**STAM2 – Signal transducing adaptor molecule 2, Macaca fascicularis [G7PKL0]**

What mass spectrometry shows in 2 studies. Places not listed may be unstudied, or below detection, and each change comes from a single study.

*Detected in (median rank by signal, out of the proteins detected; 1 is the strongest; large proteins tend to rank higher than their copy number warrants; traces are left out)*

liver — no. 930 of 4300 (1 study)
cerebral cortex — no. 2500 of 5300 (1 study)
spinal cord — no. 2700 of 5200 (1 study)